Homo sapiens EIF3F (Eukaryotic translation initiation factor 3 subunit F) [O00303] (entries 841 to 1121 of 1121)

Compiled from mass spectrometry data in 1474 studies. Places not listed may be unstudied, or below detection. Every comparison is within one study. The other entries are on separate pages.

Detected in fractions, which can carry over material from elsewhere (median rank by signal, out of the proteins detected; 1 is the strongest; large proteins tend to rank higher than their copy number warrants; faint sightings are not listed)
LNCaP cells, extracellular vesicles	no. 300 of 3800 (1 study)
HEK293F cells, cytosol	no. 260 of 2900 (1 study)
MM.1S cells, cell surface	no. 280 of 2900 (1 study)
BEAS-2B cells, cytoplasm	no. 330 of 3800 (1 study)
MDA-MB-231 cells, sheddome supernatant	no. 240 of 2100 (1 study)
Jurkat cells, nucleus	no. 240 of 1900 (1 study)
Expi293F cells, extracellular vesicles	no. 310 of 2900 (1 study)
NCI-H358 cells in decellularized lung scaffold, extracellular matrix extract (Homo sapiens with Rattus norvegicus)	no. 320 of 3000 (1 study)
MDA-MB-231 cells, cytosol	no. 390 of 4200 (1 study)
MIA PaCa-2 cells, membranes	no. 290 of 2300 (1 study)
fibroblasts, organelles (Homo sapiens with Murine respirovirus)	no. 500 of 6700 (1 study)
MHCC97L cells, extracellular vesicles	no. 240 of 1500 (1 study)
HEK293 cells, soluble fraction	no. 410 of 4300 (1 study)
mammary epithelial cells, ribosomes	no. 190 of 880 (1 study)
fibroblasts, organelles	no. 530 of 6700 (1 study)
MHCCLM3 cells, extracellular vesicles	no. 260 of 1500 (1 study)
HEK293T cells, FUS droplets	no. 330 of 2400 (1 study)
engineered vascular tissue, ECM-enriched extract (guanidine)	no. 600 of 7800 (1 study)
BLaER1 cells, chromatin	no. 480 of 4800 (1 study)
vascular smooth muscle cells, extracellular vesicles	no. 430 of 3900 (1 study)
BEAS-2B cells, nucleus	no. 410 of 3600 (1 study)
Jurkat cells, extracellular vesicles	no. 390 of 3100 (2 studies, 330 to 450)
AC16 cells, extracellular vesicles	no. 320 of 2000 (1 study)
HEK293 cells, cytosol	no. 420 of 3500 (1 study)
A549 cells, nucleus	no. 280 of 1500 (1 study)
MDA-MB-231 cells, extracellular vesicles	no. 330 of 2000 (1 study)
NGP cells, plasma membrane	no. 540 of 5500 (1 study)
MIHA cells, extracellular vesicles	no. 320 of 1800 (1 study)
engineered vascular tissue, soluble extract	no. 700 of 8100 (1 study)
U2OS cells, microtubule-enriched residue	no. 420 of 2800 (1 study)
LAPC-4 cells, extracellular vesicles	no. 600 of 5600 (1 study)
AMO-1 cells, cell surface	no. 410 of 2600 (3 studies, 330 to 570)
MT-2 cells, culture medium (Homo sapiens with human T-lymphotropic virus 1)	no. 230 of 830 (1 study)
primary NK cells, extracellular vesicles	no. 340 of 1700 (1 study)
BEL-1 cells, cell surface	no. 400 of 2300 (1 study)
KE-37 cells, centrosomes	no. 470 of 3000 (1 study)
U2OS cells, mitochondria-enriched membranes	no. 540 of 3900 (1 study)
DiFi cells, extracellular nanoparticles	no. 330 of 1300 (1 study)
foreskin fibroblasts, cytoplasm	no. 690 of 5900 (1 study)
endothelial cells, extracellular vesicles	no. 300 of 1100 (1 study)
breast fibroblasts, extracellular vesicles	no. 310 of 1100 (1 study)
HIPEC cells, extracellular vesicles (Homo sapiens with Human betaherpesvirus 5)	no. 440 of 2300 (1 study)
HCT116 cells, cytoplasm	no. 510 of 3000 (2 studies, 510 to 520)
virions (Zaire ebolavirus with Homo sapiens)	no. 540 of 3300 (1 study)
HEK293 cells, polysome fractions 9-10	no. 510 of 2900 (1 study)
naive pluripotent stem cells, chromatin	no. 710 of 5600 (1 study)
myoblasts, membranes	no. 520 of 3000 (1 study)
fibroblasts, cytosol	no. 740 of 6100 (1 study)
T128 cells, cell surface	no. 500 of 2800 (1 study)
BV-173 cells, cell surface	no. 490 of 2500 (1 study)
HCT116 cells, culture medium	no. 480 of 2400 (2 studies, 390 to 570)
fibroblasts, cytosol (Homo sapiens with Murine respirovirus)	no. 750 of 5900 (1 study)
apoptotic bodies, extracellular vesicles	no. 470 of 2200 (1 study)
HUVEC, culture medium	no. 550 of 3100 (1 study)
BJ fibroblasts, protein aggregates	no. 380 of 1500 (1 study)
HEK293 cells, Sarkosyl-soluble fraction	no. 590 of 3300 (1 study)
MDA-MB-231 cells, nucleus	no. 690 of 4600 (1 study)
SH-SY5Y cells, extracellular neuromelanin-like granules	no. 440 of 1900 (1 study)
SW480 cells, culture medium	no. 730 of 5100 (1 study)
ARH-77 cells, cell surface	no. 520 of 2500 (1 study)
MCF-7 cells, extracellular vesicles	no. 510 of 2400 (2 studies, 480 to 550)
SHEP21N cells, membranes	no. 600 of 3200 (1 study)
HIPEC cells, extracellular vesicles	no. 500 of 2200 (1 study)
HT-1197 cells, amyloid fraction	no. 420 of 1500 (1 study)
iPSC-derived cardiac fibroblast matrix, decellularized extracellular matrix	no. 830 of 5700 (1 study)
L363 cells, cell surface	no. 600 of 3000 (1 study)
KOPN-8 cells, cell surface	no. 520 of 2100 (1 study)
HEK293F cells, microsomes	no. 660 of 3500 (1 study)
BxPC-3 cells, culture medium	no. 570 of 2600 (1 study)
KG-1a cells, SMA-resistant membranes	no. 580 of 2700 (1 study)
SK-N-AS cells, plasma membrane	no. 750 of 4400 (1 study)
LS1034 cells, culture medium	no. 890 of 5700 (1 study)
HEK293T cells, extracellular vesicles	no. 550 of 2100 (3 studies, 520 to 960)
MRC-5 cells, membranes	no. 630 of 2800 (1 study)
MIA PaCa-2 cells, culture medium	no. 620 of 2600 (2 studies, 540 to 690)
U2OS cells, mitochondrial membranes	no. 730 of 3600 (1 study)
brain microvascular endothelial cells, extracellular vesicles	no. 650 of 2900 (1 study)
liver, microsomes	no. 760 of 3800 (1 study)
RPMI 8226 cells, cell surface	no. 670 of 2900 (2 studies, 420 to 920)
EBV B lymphoblastoid cells, cell surface	no. 650 of 2700 (1 study)
HCT116 cells, nucleus	no. 800 of 4100 (2 studies, 790 to 820)
umbilical vein endothelial cells, mitochondria	no. 680 of 2900 (1 study)
trophectoderm stem cells, nanovesicles	no. 580 of 2100 (1 study)
C-33 A cells, cytoplasm	no. 620 of 2300 (1 study)
pancreatic cancer cell lines, nucleus	no. 700 of 2800 (1 study)
fibroblasts, nucleus	no. 1100 of 6600 (1 study)
PANC-1 cells, culture medium	no. 710 of 2800 (1 study)
SK-N-BE(2)-C cells, plasma membrane	no. 940 of 4900 (1 study)
glioblastoma cells, culture medium	no. 650 of 2400 (1 study)
RS4;11 cells, cell surface	no. 700 of 2600 (1 study)
NBL-S cells, plasma membrane	no. 940 of 4800 (1 study)
cerebral cortex, microvessels	no. 1100 of 6100 (1 study)
fibroblasts, nucleus (Homo sapiens with Murine respirovirus)	no. 1100 of 6600 (1 study)
pancreatic cancer cell lines, culture medium	no. 890 of 4100 (1 study)
HEK293T cells, REEP5-positive ER membrane vesicles	no. 840 of 3700 (1 study)
IMR-5 cells, plasma membrane	no. 940 of 4500 (1 study)
HCT116 cells, membranes	no. 860 of 3800 (1 study)
kidney organoids, cellular fraction	no. 900 of 4100 (1 study)
trophectoderm stem cells, extracellular vesicles	no. 670 of 2300 (1 study)
lung cancer cell lines, culture medium	no. 930 of 4100 (1 study)
HEK293T cells, lysosomes	no. 740 of 2600 (1 study)
K562 cells, NP-40-soluble fraction	no. 1100 of 5400 (1 study)
PANC-1 cells, extracellular vesicles	no. 740 of 2500 (1 study)
HEK293T cells, microsomes	no. 1200 of 6400 (1 study)
umbilical vein endothelial cells, mitochondria (Homo sapiens with Acinetobacter baumannii)	no. 760 of 2600 (1 study)
pancreatic cancer cell lines, cell surface	no. 900 of 3600 (1 study)
virions (Human betaherpesvirus 5 with Homo sapiens)	no. 800 of 2800 (1 study)
HEK293F cells, nucleus	no. 1100 of 5100 (1 study)
fetal cortex cerebroids, cellular CHAPS-soluble fraction	no. 800 of 2700 (1 study)
colorectal cancer cell lines, culture medium	no. 990 of 4100 (1 study)
fetal cortex cerebroids, soluble ECM fraction	no. 820 of 2800 (1 study)
HEK293 cells, chromatin	no. 1100 of 4500 (1 study)
foreskin fibroblasts, nucleus	no. 1100 of 4500 (1 study)
NB-EBC1 cells, plasma membrane	no. 1200 of 5000 (1 study)
SH-SY5Y cells, plasma membrane	no. 1200 of 4600 (1 study)
NLF cells, plasma membrane	no. 1200 of 4300 (1 study)
neuroblastoma xenograft, plasma membrane	no. 1200 of 4400 (1 study)
16HBE14o- cells, microvesicles	no. 1100 of 3800 (1 study)
A549 cells, late endosomes (Homo sapiens with Influenza A virus)	no. 1600 of 7200 (1 study)
metastatic melanoma tissue, extracellular vesicles	no. 1400 of 6000 (1 study)
cancer-associated fibroblasts, culture medium	no. 1200 of 4100 (1 study)
HEK293 cells, mitochondria	no. 1600 of 7000 (2 studies, 1200 to 2000)
16HBE14o- cells, microvesicles (Homo sapiens with Mycobacteroides abscessus)	no. 1300 of 4500 (1 study)
A549 cells, early endosomes (Homo sapiens with Influenza A virus)	no. 1700 of 7400 (1 study)
glioblastoma cells, mitochondria-associated membranes	no. 2100 of 7500 (1 study)

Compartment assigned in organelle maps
nucleus (UniProt gives cytoplasm)	MRC-5 cells, THP-1 cells, CFBE41o- cells
proteasome	iPSC-CMs, A549 cells

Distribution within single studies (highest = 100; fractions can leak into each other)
induced pluripotent stem cells 100, neural progenitor cells 84, cortical neurons 48
PNT2 cells membranes 100, SK-BR-3 cells membranes 75, Caco-2 cells membranes 37
NCI-H1975 cells 100, BLM cells 96, SK-MEL-147 cells 86, A431 cells 85, down to MCF7 cells 46
Panc 10.05 cells 100, PANC-1 cells 81, HPAC cells 67, SW1990 cells 63, down to MIA PaCa-2 cells 57
PANC-1 cells 100, PANC-1 and stellate cell co-culture 74, pancreatic stellate cells 27
bone marrow reticulocytes 100, reticulocytes 40
fractions of neural stem cells: cytosol 100, whole 84, nucleus 35
MDA-MB-231 cells 100, MCF10A cells 80, BT-549 cells 45
fractions of MDA-MB-231 cells: small extracellular vesicles 100, large extracellular vesicles 72, blebbisomes 58, motile vesicles 44

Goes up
PeS-9 (4 µM, 48 h) vs DMSO vehicle, in human 22Rv1 prostate cancer cells: 2-fold (n=3)
bone marrow (immature) reticulocytes vs circulating reticulocytes, in human bone marrow reticulocytes vs human circulating reticulocytes isolated from peripheral blood: 2.3-fold (n=4)
Barrett's esophagus vs normal esophagus, in esophageal biopsies from humans: 4.1-fold (n=5)
MG132 vs DMSO in cysteine-free medium, in human HEK293T cells: 1.8-fold (n=4)
HNF4A DNA-binding domain deletion vs wild type, at day 16, in immature hepatocytes (day 16 of differentiation) derived from human embryonic stem cells: 1.8-fold (n=4)
dengue virus 2 infection vs mock, in empty-vector control cells, in human Huh7.5 hepatoma cells transduced with lentivirus: 1.7-fold (n=5)
TNFα and IL-1β stimulation (14 days) vs unstimulated, in small extracellular vesicles from the supernatant of human iPSC-derived astrocytes: 1.8-fold (n=5)
imatinib-resistant ImR vs parental K562, both drug-free, in human K562 chronic myeloid leukemia cells and their imatinib-resistant derivative ImR: 1.9-fold (n=4)
lymphocyte-rich hepatocellular carcinoma vs adjacent normal tissue, in formalin-fixed paraffin-embedded liver tissue from patients with hepatocellular carcinoma: 1.6-fold (n=13)
CPYPP (10 µM, 24 h) vs untreated, in human MDA-MB-435 cells: 1.6-fold (n=2)
formalin-fixed paraffin-embedded vs fresh frozen preservation, in WHO grade I meningioma tumour tissue from patients: 2.1-fold (n=8)
formic acid vs water resuspension of the pellet, in proteinase K-resistant amyloid-enriched pellet from human RT4 bladder cancer cells: 4.6-fold (n=3)
TNF plus Smac mimetic plus IDN-6556 (3 h) vs untreated, in culture supernatant of human U937 cells: 2.4-fold (n=4)

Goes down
6 Gy irradiation (48 h) vs untreated, in PBRM1 knockout cells, in human 1BR3-hTERT immortalized fibroblasts: 1.3-fold (n=2)
ITM2B knockdown vs control, in migrasomes purified from human 786-O renal carcinoma cells: 1.6-fold (n=3)
dBET6-resistant vs parental, in human A1847 ovarian cancer cells: 1.7-fold (n=4)
BT-549 triple-negative breast cancer cells vs non-tumorigenic MCF-10A cells, in human BT-549 breast cancer cells vs human MCF-10A breast epithelial cells: 1.7-fold (n=9)
neurons vs neural progenitor cells, in cortical neurons differentiated from human induced pluripotent stem cells vs neural progenitor cells differentiated from human induced pluripotent stem cells: 1.8-fold (n=6)
cortical organoids (IDMA medium) vs undifferentiated iPSCs, in 10-week cortical organoids differentiated from human induced pluripotent stem cells vs human induced pluripotent stem cells (UCLiOO017-A-1 line): 2.4-fold (n=3)
cortical organoids (BrainPhys medium) vs undifferentiated iPSCs, in 10-week cortical organoids differentiated from human induced pluripotent stem cells vs human induced pluripotent stem cells (UCLiOO017-A-1 line): 3.5-fold (n=3)
STM METTL3 inhibitor vs DMSO, in cultured human cells: 1.3-fold (n=4)
30 days of differentiation vs undifferentiated stem cells, in human neocortex-derived neuroepithelial stem cell cultures: 1.7-fold (n=3)
60 days of differentiation vs undifferentiated stem cells, in human neocortex-derived neuroepithelial stem cell cultures: 1.6-fold (n=3)
90 days of differentiation vs undifferentiated stem cells, in human neocortex-derived neuroepithelial stem cell cultures: 1.7-fold (n=3)
120 days of differentiation vs undifferentiated stem cells, in human neocortex-derived neuroepithelial stem cell cultures: 2.1-fold (n=2)
3D bioreactor vs 2D plate culture, supermeres, in conditioned medium of human DiFi colorectal cancer cells: quantified only in Supermere 2D (n=3)
HSV-1 RF (3 h) vs mock, in nuclear fraction of primary human foreskin fibroblasts: 1.6-fold (n=3)
hydrocortisone (2.75 µM, 48 h) vs vehicle, in human H1944 lung adenocarcinoma cells grown after hormone deprivation: 1.6-fold (n=3)
gefitinib-resistant HCC827/GR vs parental HCC827, in human HCC827 lung adenocarcinoma cells: 1.6-fold (n=3)
MRPS27 knockout vs wild type, in human HEK293 cells: 2.7-fold (n=4)
day 12 of hepatogenic differentiation vs day 0 undifferentiated, in human induced pluripotent stem cells undergoing hepatogenic differentiation: 2.4-fold (n=4)
day 12 of HC3X differentiation vs day 0 undifferentiated, in human induced pluripotent stem cells undergoing hepatogenic differentiation: 2.5-fold (n=4)
day 20 of HC3X differentiation vs day 0 undifferentiated, in human induced pluripotent stem cells undergoing hepatogenic differentiation: 2.7-fold (n=4)
day 7 vs day 0 of differentiation, in human imBMEP-A immortalized bone marrow erythroid progenitor cells: 1.6-fold (n=8)
induced hepatocytes vs iPSCs, both control, in induced hepatocytes differentiated from human iPSCs in culture vs human induced pluripotent stem cells: 1.7-fold (n=5)
Ngn2-induced neurons (18 days) vs hiPSCs, in human hiPSC-derived Ngn2-induced neurons vs human hiPSCs: 2.3-fold (n=2)
day 1 vs day 0 of neuronal differentiation, in H9 human embryonic stem cells differentiating into induced neurons by NGN2 induction: 1.3-fold (n=2)
day 2 vs day 0 of neuronal differentiation, in H9 human embryonic stem cells differentiating into induced neurons by NGN2 induction: 1.4-fold (n=2)
day 4 vs day 0 of neuronal differentiation, in H9 human embryonic stem cells differentiating into induced neurons by NGN2 induction: 1.5-fold (n=2)
day 6 vs day 0 of neuronal differentiation, in H9 human embryonic stem cells differentiating into induced neurons by NGN2 induction: 1.9-fold (n=2); this study has 3 more such comparisons
9 days of differentiation vs undifferentiated iPSCs, in human iPSC-derived NGN2-induced glial-free excitatory neurons (igNeurons) differentiated from iPSCs: 2.4-fold (n=3)
day 40 neurons vs undifferentiated iPSCs, in human iPSC-derived NGN2-induced glial-free excitatory neurons (igNeurons) differentiated from iPSCs: 3.6-fold (n=3)
day 14 of neuronal induction vs undifferentiated iPSCs, in human iPSC-derived cells carrying doxycycline-inducible NGN2, cultured feeder-free: 1.7-fold (n=3)
day 7 of neuronal differentiation vs undifferentiated iPSCs, in human KOLF2.1J iPSCs differentiated into neurons in culture: 2.1-fold (n=5)
day 10 of neuronal differentiation vs undifferentiated iPSCs, in human KOLF2.1J iPSCs differentiated into neurons in culture: 2.1-fold (n=5)
day 14 of neuronal differentiation vs undifferentiated iPSCs, in human KOLF2.1J iPSCs differentiated into neurons in culture: 2.3-fold (n=5)
day 21 of neuronal differentiation vs undifferentiated iPSCs, in human KOLF2.1J iPSCs differentiated into neurons in culture: 2.9-fold (n=5)
day 28 of neuronal differentiation vs undifferentiated iPSCs, in human KOLF2.1J iPSCs differentiated into neurons in culture: 3.3-fold (n=5)
day 7 of differentiation vs day 0 iPSCs, in human Ff-I01 iPSCs differentiated into hepatocyte-like cells in 2D culture: 1.5-fold (n=3)
day 9 of differentiation vs day 0 iPSCs, in human Ff-I01 iPSCs differentiated into hepatocyte-like cells in 2D culture: 1.5-fold (n=3)
day 11 of differentiation vs day 0 iPSCs, in human Ff-I01 iPSCs differentiated into hepatocyte-like cells in 2D culture: 1.8-fold (n=3)
day 13 of differentiation vs day 0 iPSCs, in human Ff-I01 iPSCs differentiated into hepatocyte-like cells in 2D culture: 2-fold (n=3); this study has 2 more such comparisons
apical-out suspension culture vs Matrigel culture, both in differentiation medium for 6 days, in human jejunal enteroids derived from adult stem cells: 1.6-fold (n=4)
PMA vs untreated, in SNORD91A-inactivated cells, in human K562 cells with SNORD91A gene inactivated: 1.7-fold (n=4)
100 nM CG-428 (2 h) vs DMSO, in human KM-12 colorectal cancer cells: 1.5-fold (n=3)
differentiation day 1 (24 h) vs proliferating myoblasts (day -1), in immortalized human KM155C25 skeletal muscle satellite cells: 1.3-fold (n=3)
differentiation day 3 (72 h) vs proliferating myoblasts (day -1), in immortalized human KM155C25 skeletal muscle satellite cells: 1.3-fold (n=3)
differentiation day 4 (96 h) vs proliferating myoblasts (day -1), in immortalized human KM155C25 skeletal muscle satellite cells: 1.3-fold (n=3)
day 15 of differentiation vs day 0, wild type, in human LUHMES cells differentiated towards neurons in culture: 2.2-fold (n=3)
palbociclib (7 days) vs DMSO, in serum-containing medium, in human MDA-MB-231 breast cancer cells: 1.6-fold (n=2)
differentiation time point 10 vs time point 1, in human iPSC-derived patterned motor neurons: 2.1-fold (n=2)
3D neurosphere culture vs 2D monolayer culture, in iPSC-derived neural stem cells from human donors: 1.4-fold (n=5)
pancreatic ductal adenocarcinoma vs normal, in formalin-fixed paraffin-embedded pancreas tissue from people: 1.6-fold (n=9)
500 nM brequinar (7 days) vs DMSO, in human PaTu-8902 pancreatic cancer cells: 1.3-fold (n=3)
5 uM brequinar (7 days) vs DMSO, in human PaTu-8902 pancreatic cancer cells: 1.4-fold (n=3)
5 uM brequinar (24 h) vs DMSO, in human PaTu-8988T pancreatic cancer cells: 1.3-fold (n=3)
day 3 vs day 0 of neuronal induction, 2D culture, in human ReNcell neural stem cells differentiated into neurons: 1.6-fold (n=2)
day 8 vs day 0 of neuronal induction, 2D culture, in human ReNcell neural stem cells differentiated into neurons: 1.5-fold (n=2)
day 18 vs day 0 of neuronal induction, 2D culture, in human ReNcell neural stem cells differentiated into neurons: 1.4-fold (n=2)
differentiated vs undifferentiated, wild type, in human SH-SY5Y neuroblastoma cells: 1.6-fold (n=3)
retinoic acid in 10% FBS for 6 days vs undifferentiated, in human SH-SY5Y neuroblastoma cells: 1.7-fold (n=3)
retinoic acid then retinoic acid plus TPA in 10% FBS for 6 days vs undifferentiated, in human SH-SY5Y neuroblastoma cells: 1.5-fold (n=3)
retinoic acid in 3% FBS for 6 days vs undifferentiated, in human SH-SY5Y neuroblastoma cells: 1.7-fold (n=3)
FB23-2 (8 µM, 24 h) vs DMSO, in patient-derived SU-DIPGXIII diffuse midline glioma cells: 3.5-fold (n=3)
H2O2 (60 min) vs untreated, in chromatin fraction of human U2OS cells: 2-fold (n=4)
reconditioning with whole blood vs decellularized, in tissue-engineered human veins: 1.4-fold (n=15)

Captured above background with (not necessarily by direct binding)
HA-SARS-CoV ORF9b pull-down vs control pull-down, in anti-HA pull-downs from human A549 cells expressing HA-tagged viral proteins: 3.9-fold (n=4)
Nsp1 pull-down vs control pull-down, in affinity purifications from human cells expressing SARS-CoV-2 Nsp1: 54-fold (n=3)
IL-23alpha co-IP vs empty vector, both UV-irradiated, in co-immunoprecipitates from transfected human cells: 2.2-fold (n=3)
Sid bait pull-down vs resin without bait, untreated cells, in Sid-bait resin pull-downs from human cultured cells: quantified only in untreated, Sid (n=3)
Sid bait pull-down vs resin without bait, monensin-treated cells, in Sid-bait resin pull-downs from human cultured cells: 19-fold (n=3)
biotin labeling vs no biotin, both after bafilomycin A1 pretreatment, in streptavidin pull-downs from human cells expressing miniTurbo-OPTN-GFP: 5.3-fold (n=4)
SNCA(DM)-EGFP-NLS pull-down vs EGFP-NLS alone, in anti-GFP pull-downs from human cultured cells: quantified only in SNCA-NLS (n=3)
His-VAPA pull-down vs His-GFP alone, in His-tag pull-downs from cultured human cells: 4.1-fold (n=4)
tcDNA phosphorothioate SSO pull-down vs beads alone, in streptavidin bead pull-downs from lysates of differentiated human KM571 muscle cells: 7.1-fold (n=3)
tcDNA TSB-C1 pull-down vs beads alone, in streptavidin bead pull-downs from lysates of differentiated human KM571 muscle cells: 5.5-fold (n=3)
tcDNA TSB-T3 pull-down vs beads alone, in streptavidin bead pull-downs from lysates of differentiated human KM571 muscle cells: 9.6-fold (n=3)
SpCas9-Flag pull-down vs negative control pull-down, in anti-FLAG pull-downs from human DU145 cells: 4.5-fold (n=3)
FLAG-TurboID-UPF1 vs FLAG-TurboID alone, in SMG7 knockout cells with SMG5 knockdown, in streptavidin pull-downs of biotinylated proteins from human Flp-In T-REx 293 cells expressing FLAG-TurboID constructs: quantified only in UPF1 KO+SMG5 KD (n=3)
RNA1.2 sense probe vs antisense probe, in lncRNA RAP-MS pull-downs from human foreskin fibroblasts lytically infected with HCMV Toledo: quantified only in RNA1.2 sense (n=2)
wild-type FUBI-eS30-StHA pull-down vs HASt-GFP pull-down, in StrepTactin pull-downs from human HEK293 Flp-In T-REx cells: quantified only in FUBI-eS30 WT (n=3)
G73,74A FUBI-eS30-StHA pull-down vs HASt-GFP pull-down, in StrepTactin pull-downs from human HEK293 Flp-In T-REx cells: quantified only in G73,74A mutant (n=3)
G74V FUBI-eS30-StHA pull-down vs HASt-GFP pull-down, in StrepTactin pull-downs from human HEK293 Flp-In T-REx cells: quantified only in G74V mutant (n=3)
alkyne probe ABP865 pull-down vs DMSO, in streptavidin pull-downs of probe-labelled HEK293 cell lysate: quantified only in Probe ABP865 (n=3)
wild-type eGFP-FUS co-IP vs FLAG-eGFP control co-IP, in anti-GFP co-IPs from human HEK293T cells expressing eGFP-tagged proteins: quantified only in WT FUS (n=3)
P525L eGFP-FUS co-IP vs FLAG-eGFP control co-IP, in anti-GFP co-IPs from human HEK293T cells expressing eGFP-tagged proteins: quantified only in P525L FUS (n=3)
StrepII-GIGYF2 pull-down vs mock transfection beads, in StrepII pull-downs from human HEK293T cells: 4.3-fold (n=3)
StrepII-GIGYF2 pull-down with RNase A vs mock transfection beads, in StrepII pull-downs from human HEK293T cells: 10-fold (n=3)
StrepII-GIGYF2 pull-down from spliceostatin A-treated cells vs mock transfection beads, in StrepII pull-downs from human HEK293T cells: 3.8-fold (n=3)
E6AP-Ub conjugate pull-down vs E6AP C820K bait alone, in Strep-Tactin XT pull-downs from human HEK293T cell lysate: 2.3-fold (n=3)
HA-PRRC2B long pull-down vs HA-mCherry control, in anti-HA pull-downs from human HEK293T cells transiently expressing HA-tagged proteins: 69-fold (n=4)
HA-PRRC2B short pull-down vs HA-mCherry control, in anti-HA pull-downs from human HEK293T cells transiently expressing HA-tagged proteins: 35-fold (n=4)
VPS72 antibody IP vs GFP antibody IP, in native mononucleosome chromatin immunoprecipitates from human HEK293T cells: 5.4-fold (n=2)
NUDT5-3xFlag pull-down vs untagged control pull-down, in anti-FLAG pull-downs from human HEK293T cells: 2.2-fold (n=3, technical repeats)
GFP-WDFY2 pull-down vs GFP alone, in GFP-Trap pull-downs from human hTERT-RPE1 cells stably expressing GFP-WDFY2 vs GFP-Trap pull-downs from human hTERT-RPE1 cells stably expressing GFP: quantified only in GFP-WDFY2 (n=3)
HA-tagged VCP pull-down vs empty-vector control pull-down, mock-infected, in anti-HA pull-downs from human Huh7.5 hepatoma cells: 5.3-fold (n=5)
surface-biotinylated capture vs control capture, hypoxia, in streptavidin pull-downs from patient-derived glioblastoma culture U3017MG: 11-fold (n=3)
endocytosed biotinylated capture vs control capture, hypoxia, in streptavidin pull-downs from patient-derived glioblastoma culture U3017MG: 14-fold (n=3)
TwinStrep-CCT1 pull-down vs mock translation, in StrepTactin pull-downs from in vitro translation reactions in rabbit reticulocyte lysate: 8.4-fold (n=3)
5' cap0 ssRNA vs 5' hydroxyl ssRNA, in nucleic acid affinity pull-downs from lysates of human THP-1 cells: 2.1-fold (n=3)
5' cap0 dsRNA vs 5' hydroxyl dsRNA, in nucleic acid affinity pull-downs from lysates of human THP-1 cells: quantified only in dsRNA-CAP0 (n=4)

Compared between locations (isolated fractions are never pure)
P1 subpopulation vs unfractionated bulk sEVs, in Homo sapiens cardiac progenitor cells extracellular vesicles: 1.9-fold lower (n=4)
P1 vs P2 subpopulation, in small extracellular vesicles from human cardiac progenitor cell cultures, SEC-separated: 1.7-fold lower (n=4)
nucleus vs cytosol, resting cells, in Homo sapiens CD4+ T cells: 3-fold lower (n=3)
membrane/organelle fraction vs cytosol, resting cells, in Homo sapiens CD4+ T cells: 2.9-fold lower (n=3)
nucleus vs cytoplasm in mock-infected cells, in Homo sapiens cultured cells: 1.5-fold higher (n=4)
supermeres vs extracellular vesicle pellet, 3D culture, in conditioned medium of human DiFi colorectal cancer cells: quantified only in EV pellet 3D (n=3)
epithelium overlying fibroblastic foci vs IPF alveoli, in laser-capture microdissected formalin-fixed lung tissue from humans: 1.6-fold higher (n=11)
plasma membrane vs crude membrane in hCMEC/D3 cells, in Homo sapiens hCMEC/D3 cells: 1.5-fold lower (n=3)
nuclear fraction vs cytoplasmic fraction, in Homo sapiens HEK293F cells: 3.8-fold lower (n=4)
microsomes vs cell lysate, in human HEK293T cells expressing cleavable epitope-tagged REEP5: 1.4-fold lower (n=3)
KURAMOCHI vs NIHOVCAR3 cells, in Homo sapiens: 1.5-fold lower (n=6)
low-density vs normal-density neutrophils, both from G-CSF-treated donors, in Homo sapiens: 2.8-fold higher (n=6)
MCF-7 vs HEK293 cells, in Homo sapiens: 1.6-fold lower (n=3)
MoVes vs small EVs, in extracellular vesicles from human MDA-MB-231 breast cancer cells: 2.2-fold lower (n=3)
nucleus vs whole cell input, in human neural stem cells: 2.3-fold lower (n=4)
nucleus vs cytosol, in human neural stem cells: 2.9-fold lower (n=4)
stroma vs tumor epithelium, in Homo sapiens: 1.5-fold lower (n=15)
SCC-25 cells vs HSC-6 cells, in Homo sapiens: 1.5-fold higher (n=3)
small extracellular vesicles vs cell lysate, in human SW480 colorectal cancer cells: 11-fold lower (n=3)
large extracellular vesicles vs cell lysate, in human SW480 colorectal cancer cells: 7.5-fold lower (n=3)
small membrane-bound remnants vs cell lysate, in human SW480 colorectal cancer cells: 1.5-fold lower (n=3)
small extracellular vesicles vs cell lysate, in human SW620 colorectal cancer cells: 14-fold lower (n=3)
large extracellular vesicles vs cell lysate, in human SW620 colorectal cancer cells: 7.8-fold lower (n=3)
extruded nanovesicles vs whole cell lysate, in Homo sapiens trophectoderm stem cells: 2-fold lower (n=5)
extracellular vesicles vs whole cell lysate, in Homo sapiens trophectoderm stem cells: 1.8-fold lower (n=6)

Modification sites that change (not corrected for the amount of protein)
K161 acetylation (O00303): HDAC3 knockout with catalytically inactive HDAC3 vs wild type, in human HAP1 cells: 1.3-fold lower (n=3)
S258 phosphorylation (O00303): 10% serum (10 min) vs untreated, in human cardiac myocytes (HCM) in culture: 1.8-fold lower (n=4)
S258 phosphorylation (O00303): MRTX1257 (72 h) vs DMSO, in human NCI-H358 lung cancer cells: 2-fold lower (n=4)
S258 phosphorylation (O00303): cardiac progenitor cell EVs (30 min) vs PBS, in human HMEC-1 microvascular endothelial cells: 1.6-fold higher (n=3)
S258 phosphorylation (O00303): MRTX1257 (24 h) vs DMSO, in human MIA PaCa-2 pancreatic cancer cells: 1.3-fold lower (n=4)
S258 phosphorylation (O00303): differentiated adipocytes (solvent) vs preadipocytes, in differentiated human SGBS adipocytes at day 12 vs human SGBS preadipocytes: quantified only in preadipocytes (n=4)
S258 phosphorylation (O00303): MRTX1257 (72 h) vs DMSO, in human SW837 colorectal cancer cells: 1.5-fold lower (n=4)
S258 phosphorylation (O00303): 10 µM ALGERNON (72 h) vs untreated, in human U251 glioblastoma cells: 1.5-fold higher (n=4)
S266 phosphorylation (O00303): vvDD-IL2 vaccinia virus infection vs mock, in human PANC-1 pancreatic carcinoma cells: 1.5-fold higher (n=4)